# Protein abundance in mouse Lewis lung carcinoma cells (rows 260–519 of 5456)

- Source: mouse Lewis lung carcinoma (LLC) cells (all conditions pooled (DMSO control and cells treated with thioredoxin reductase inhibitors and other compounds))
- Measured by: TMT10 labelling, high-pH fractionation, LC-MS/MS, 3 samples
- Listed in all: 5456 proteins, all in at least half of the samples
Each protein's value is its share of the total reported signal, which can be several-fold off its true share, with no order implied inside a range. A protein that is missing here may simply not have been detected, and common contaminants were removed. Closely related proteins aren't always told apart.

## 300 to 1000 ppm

| gene | name |
| --- | --- |
| Abce1 | ATP-binding cassette sub-family E member 1 |
| Abcf1 | ATP-binding cassette sub-family F member 1 |
| Abcf2 | ATP-binding cassette sub-family F member 2 |
| Acin1 | Apoptotic chromatin condensation inducer in the nucleus |
| Actr3 | Actin-related protein 3 |
| Adss2 | Adenylosuccinate synthetase isozyme 2 |
| Afdn | Afadin |
| Ahnak2 | AHNAK nucleoprotein 2 |
| Ahsa1 | Activator of 90 kDa heat shock protein ATPase homolog 1 |
| Akr1b1 | Aldo-keto reductase family 1 member B1 |
| Aldh18a1 | Delta-1-pyrroline-5-carboxylate synthase |
| Aldh1l2 | Mitochondrial 10-formyltetrahydrofolate dehydrogenase |
| Aldh9a1 | 4-trimethylaminobutyraldehyde dehydrogenase |
| Anxa3 | Annexin A3 |
| Anxa4 | Annexin A4 |
| Ap2a1 | AP-2 complex subunit alpha-1 |
| Api5 | Apoptosis inhibitor 5 |
| Arcn1 | Coatomer subunit delta |
| Asns | Asparagine synthetase [glutamine-hydrolyzing] |
| Asph | Aspartyl/asparaginyl beta-hydroxylase |
| Atp5f1c | ATP synthase F(1) complex subunit gamma, mitochondrial |
| Baz1b | Tyrosine-protein kinase BAZ1B |
| Bcap31 | B-cell receptor-associated protein 31 |
| Bzw1 | eIF5-mimic protein 2 |
| Bzw2 | eIF5-mimic protein 1 |
| Calu | Calumenin |
| Capn2 | Calpain-2 catalytic subunit |
| Cars1 | Cysteine--tRNA ligase, cytoplasmic |
| Cd109 | CD109 antigen |
| Cep170 | Centrosomal protein of 170 kDa |
| Clic1 | Chloride intracellular channel protein 1 |
| Cnot1 | CCR4-NOT transcription complex subunit 1 |
| Copg1 | Coatomer subunit gamma-1 |
| Cs | Citrate synthase, mitochondrial |
| Cul1 | Cullin-1 |
| Cul3 | Cullin-3 |
| Dctn1 | Dynactin subunit 1 |
| Ddx1 | ATP-dependent RNA helicase DDX1 |
| Ddx17 | Probable ATP-dependent RNA helicase DDX17 |
| Ddx18 | ATP-dependent RNA helicase DDX18 |
| Ddx27 | Probable ATP-dependent RNA helicase DDX27 |
| Ddx39b | Spliceosome RNA helicase Ddx39b |
| Dhx15 | ATP-dependent RNA helicase DHX15 |
| Dld | Dihydrolipoyl dehydrogenase, mitochondrial |
| Dnajc13 | DnaJ heat shock protein family (Hsp40) member C13 |
| Dnm1l | Dynamin-1-like protein |
| Dnm2 | Dynamin-2 |
| Dnmt1 | DNA (cytosine-5)-methyltransferase 1 |
| Dpp3 | Dipeptidyl peptidase 3 |
| Dpysl3 | Dihydropyrimidinase-like 3 |
| Dync1li1 | Cytoplasmic dynein 1 light intermediate chain 1 |
| Eea1 | Early endosome antigen 1 |
| Ehd4 | EH domain-containing protein 4 |
| Eif2s3x/Eif2s3y | Eukaryotic translation initiation factor 2 subunit 3, X-linked |
| Eif3c | Eukaryotic translation initiation factor 3 subunit C |
| Eif3l | Eukaryotic translation initiation factor 3 subunit L |
| Eif4b | Eukaryotic translation initiation factor 4B |
| Eif4g2 | Eukaryotic translation initiation factor 4 gamma 2 |
| Eif5 | Eukaryotic translation initiation factor 5 |
| Eif5b | Eukaryotic translation initiation factor 5B |
| Elp1 | Elongator complex protein 1 |
| Epb41l2 | Band 4.1-like protein 2 |
| Etf1 | Eukaryotic peptide chain release factor subunit 1 |
| Ezr | Ezrin |
| FAM120A | Constitutive coactivator of PPAR-gamma-like protein 1 |
| Farsb | Phenylalanine--tRNA ligase beta subunit |
| G6pdx | Glucose-6-phosphate 1-dehydrogenase X |
| Ganab | Neutral alpha-glucosidase AB |
| Glg1 | Golgi apparatus protein 1 |
| Glod4 | Glyoxalase domain-containing protein 4 |
| Gls | Glutaminase kidney isoform, mitochondrial |
| Gmps | GMP synthase [glutamine-hydrolyzing] |
| Got1 | Aspartate aminotransferase, cytoplasmic |
| Gsn | Gelsolin |
| Gspt1 | Eukaryotic peptide chain release factor GTP-binding subunit ERF3A |
| Gstm1 | Glutathione S-transferase Mu 1 |
| Gsto1 | Glutathione S-transferase omega-1 |
| Gtf2i | General transcription factor II-I |
| H1-5 | Histone H1.5 |
| Hars1 | Histidine--tRNA ligase, cytoplasmic |
| Hcfc1 | Host cell factor 1 |
| Hdgf | Hepatoma-derived growth factor |
| Hmgb1 | High mobility group protein B1 |
| Hnrnpa0 | Heterogeneous nuclear ribonucleoprotein A0 |
| Hnrnpa1 | Heterogeneous nuclear ribonucleoprotein A1 |
| Hnrnpab | Heterogeneous nuclear ribonucleoprotein A/B |
| Hnrnpc | Heterogeneous nuclear ribonucleoproteins C1/C2 |
| Hnrnpd | Heterogeneous nuclear ribonucleoprotein D |
| Hnrnph1 | Heterogeneous nuclear ribonucleoprotein H |
| Hnrnpll | Heterogeneous nuclear ribonucleoprotein L-like |
| Hnrnpul2 | Heterogeneous nuclear ribonucleoprotein U-like protein 2 |
| Hsd17b4 | Peroxisomal multifunctional enzyme type 2 |
| Hspa4l | Heat shock 70 kDa protein 4L |
| Hspe1 | 10 kDa heat shock protein, mitochondrial |
| Hyou1 | Hypoxia up-regulated protein 1 |
| Iars2 | Isoleucine--tRNA ligase, mitochondrial |
| Ide | Insulin-degrading enzyme |
| Idh2 | Isocitrate dehydrogenase [NADP], mitochondrial |
| Igf2bp2 | Insulin-like growth factor 2 mRNA-binding protein 2 |
| Ilf3 | Interleukin enhancer-binding factor 3 |
| Impdh2 | Inosine-5'-monophosphate dehydrogenase 2 |
| Itga6 | Integrin alpha-6 |
| Itgb1 | Integrin beta-1 |
| Itpr3 | Inositol 1,4,5-trisphosphate-gated calcium channel ITPR3 |
| Krt18 | Keratin, type I cytoskeletal 18 |
| Kxd1 | KxDL motif-containing protein 1 |
| Lamc1 | Laminin subunit gamma-1 |
| Lap3 | Cytosol aminopeptidase |
| Larp1 | La-related protein 1 |
| Lig1 | DNA ligase 1 |
| Lima1 | LIM domain and actin-binding protein 1 |
| Lonp1 | Lon protease homolog, mitochondrial |
| Mars1 | Methionine--tRNA ligase, cytoplasmic |
| Mcm2 | DNA replication licensing factor MCM2 |
| Mcm4 | DNA replication licensing factor MCM4 |
| Mcm6 | DNA replication licensing factor MCM6 |
| Mcm7 | DNA replication licensing factor MCM7 |
| Mdh1 | Malate dehydrogenase, cytoplasmic |
| Mdn1 | Midasin |
| Me2 | NAD-dependent malic enzyme, mitochondrial |
| Mta2 | Metastasis-associated protein MTA2 |
| Mtrex | Exosome RNA helicase MTR4 |
| Myo1b | Unconventional myosin-Ib |
| Nars1 | Asparagine--tRNA ligase, cytoplasmic |
| Nasp | Nuclear autoantigenic sperm protein |
| Nat10 | RNA cytidine acetyltransferase |
| Ndufs1 | NADH-ubiquinone oxidoreductase 75 kDa subunit, mitochondrial |
| Nedd4 | E3 ubiquitin-protein ligase NEDD4 |
| Nemf | Ribosome quality control complex subunit NEMF |
| Niban2 | Protein Niban 2 |
| Nnt | NAD(P) transhydrogenase, mitochondrial |
| Nolc1 | Nucleolar and coiled-body phosphoprotein 1 |
| Nop2 | 28S rRNA (cytosine-C(5))-methyltransferase |
| Nop58 | Nucleolar protein 58 |
| Nudc | Nuclear migration protein nudC |
| Nup133 | Nuclear pore complex protein Nup133 |
| Nup153 | Nuclear pore complex protein Nup153 |
| Nup205 | Nucleoporin 205 |
| Nup98 | Nuclear pore complex protein Nup98-Nup96 |
| Ola1 | Obg-like ATPase 1 |
| Oxct1 | Succinyl-CoA:3-ketoacid coenzyme A transferase 1, mitochondrial |
| Paics | Bifunctional phosphoribosylaminoimidazole carboxylase/phosphoribosylaminoimidazole succinocarboxamide synthetase |
| Pak2 | Serine/threonine-protein kinase PAK 2 |
| Pcbp1 | Poly(rC)-binding protein 1 |
| Pds5b | Sister chromatid cohesion protein PDS5 homolog B |
| Pfas | Phosphoribosylformylglycinamidine synthase |
| Pfkl | ATP-dependent 6-phosphofructokinase, liver type |
| Pfkp | ATP-dependent 6-phosphofructokinase, platelet type |
| Pgm1 | Phosphoglucomutase-1 |
| Phb2 | Prohibitin-2 |
| Pla2g4a | Cytosolic phospholipase A2 |
| Pls3 | Plastin-3 |
| Polr2a | DNA-directed RNA polymerase II subunit RPB1 |
| Por | NADPH--cytochrome P450 reductase |
| Ppa1 | Inorganic pyrophosphatase |
| Prmt1 | Protein arginine N-methyltransferase 1 |
| Prpf40a | Pre-mRNA-processing factor 40 homolog A |
| Prpf6 | Pre-mRNA-processing factor 6 |
| Psma1 | Proteasome subunit alpha type-1 |
| Psma6 | Proteasome subunit alpha type-6 |
| Psmc1 | 26S proteasome regulatory subunit 4 |
| Psmc2 | 26S proteasome regulatory subunit 7 |
| Psmc5 | 26S proteasome regulatory subunit 8 |
| Psmd11 | 26S proteasome non-ATPase regulatory subunit 11 |
| Psmd12 | 26S proteasome non-ATPase regulatory subunit 12 |
| Psmd13 | 26S proteasome non-ATPase regulatory subunit 13 |
| Psmd6 | 26S proteasome non-ATPase regulatory subunit 6 |
| Ptbp1 | Polypyrimidine tract-binding protein 1 |
| Puf60 | Poly(U)-binding-splicing factor PUF60 |
| Pygb | Glycogen phosphorylase, brain form |
| Qars1 | Glutamine--tRNA ligase |
| Rangap1 | Ran GTPase-activating protein 1 |
| Rbm28 | RNA-binding protein 28 |
| Rbmxl1 | RNA binding motif protein, X-linked-like-1 |
| Rcc2 | Protein RCC2 |
| Rdx | Radixin |
| Rpa1 | Replication protein A 70 kDa DNA-binding subunit |
| Rpl10/Rpl10l | Large ribosomal subunit protein uL16 |
| Rpl10a | Large ribosomal subunit protein uL1 |
| Rpl13 | Large ribosomal subunit protein eL13 |
| Rpl17 | Large ribosomal subunit protein uL22 |
| Rpl24 | Large ribosomal subunit protein eL24 |
| Rpl28 | Large ribosomal subunit protein eL28 |
| Rpl32 | Large ribosomal subunit protein eL32 |
| Rpl34 | Large ribosomal subunit protein eL34 |
| Rpl6 | Large ribosomal subunit protein eL6 |
| Rpl7a | Large ribosomal subunit protein eL8 |
| Rplp0 | Large ribosomal subunit protein uL10 |
| Rpn1 | Dolichyl-diphosphooligosaccharide--protein glycosyltransferase subunit 1 |
| Rps11 | Small ribosomal subunit protein uS17 |
| Rps13 | Small ribosomal subunit protein uS15 |
| Rps15a | Small ribosomal subunit protein uS8 |
| Rps16 | Small ribosomal subunit protein uS9 |
| Rps18 | Small ribosomal subunit protein uS13 |
| Rps19 | Small ribosomal subunit protein eS19 |
| Rps5 | Small ribosomal subunit protein uS7 |
| Rps6 | Small ribosomal subunit protein eS6 |
| Rps8 | Small ribosomal subunit protein eS8 |
| Rps9 | Small ribosomal subunit protein uS4 |
| Rpsa | Small ribosomal subunit protein uS2 |
| Rrp12 | RRP12-like protein |
| Rtcb | RNA-splicing ligase RtcB homolog |
| Rtn4 | Reticulon-4 |
| Ruvbl1 | RuvB-like 1 |
| Ruvbl2 | RuvB-like 2 |
| S100a11 | Protein S100-A11 |
| Sars1 | Serine--tRNA ligase, cytoplasmic |
| Sdha | Succinate dehydrogenase [ubiquinone] flavoprotein subunit, mitochondrial |
| Sec23ip | SEC23-interacting protein |
| Sec31a | Protein transport protein Sec31A |
| Septin7 | Septin |
| Serbp1 | SERPINE1 mRNA-binding protein 1 |
| Set | Protein SET |
| Sf3a1 | Splicing factor 3A subunit 1 |
| Sf3b2 | Splicing factor 3B subunit 2 |
| Sfpq | Splicing factor, proline- and glutamine-rich |
| Slc25a13 | Electrogenic aspartate/glutamate antiporter SLC25A13, mitochondrial |
| Slc25a4 | ADP/ATP translocase 1 |
| Slc3a2 | Amino acid transporter heavy chain SLC3A2 |
| Slk | STE20-like serine/threonine-protein kinase |
| Smarca4 | SWI/SNF-related matrix-associated actin-dependent regulator of chromatin subfamily A member 4 |
| Smarca5 | SWI/SNF-related matrix-associated actin-dependent regulator of chromatin subfamily A member 5 |
| Smc4 | Structural maintenance of chromosomes protein 4 |
| Snx9 | Sorting nexin-9 |
| Spag9 | C-Jun-amino-terminal kinase-interacting protein 4 |
| Srp54 | Signal recognition particle subunit SRP54 |
| Srp68 | Signal recognition particle subunit SRP68 |
| Srp72 | Signal recognition particle subunit SRP72 |
| Srrt | Serrate RNA effector molecule homolog |
| Ssrp1 | FACT complex subunit SSRP1 |
| St13 | Hsc70-interacting protein |
| Sucla2 | Succinate--CoA ligase [ADP-forming] subunit beta, mitochondrial |
| Syncrip | Heterogeneous nuclear ribonucleoprotein Q |
| Syne2 | Nesprin-2 |
| Taldo1 | Transaldolase |
| Tcerg1 | Transcription elongation regulator 1 |
| Tes | Testin |
| Tfrc | Transferrin receptor protein 1 |
| Thop1 | Thimet oligopeptidase |
| Thrap3 | Thyroid hormone receptor-associated protein 3 |
| Tjp1 | Tight junction protein 1 |
| Tmpo | Lamina-associated polypeptide 2, isoforms alpha/zeta |
| Tnpo1 | Transportin-1 |
| Tufm | Elongation factor Tu, mitochondrial |
| Txnrd1 | Thioredoxin reductase 1, cytoplasmic |
| Uba2 | SUMO-activating enzyme subunit 2 |
| Uba6 | Ubiquitin-like modifier-activating enzyme 6 |
| Ubtf | Nucleolar transcription factor 1 |
| Ugdh | UDP-glucose 6-dehydrogenase |
| Upf1 | Regulator of nonsense transcripts 1 |
| Usp14 | Ubiquitin carboxyl-terminal hydrolase 14 |
| Usp5 | Ubiquitin carboxyl-terminal hydrolase 5 |
| Usp9x | Ubiquitin carboxyl-terminal hydrolase 9X |
| Vapa | Vesicle-associated membrane protein-associated protein A |
| Vdac2 | Non-selective voltage-gated ion channel VDAC2 |
| Wdr1 | WD repeat-containing protein 1 |
| Xpo5 | Exportin-5 |
| Xrn2 | 5'-3' exoribonuclease 2 |
| Ywhag | 14-3-3 protein gamma |
| Ywhaz | 14-3-3 protein zeta/delta |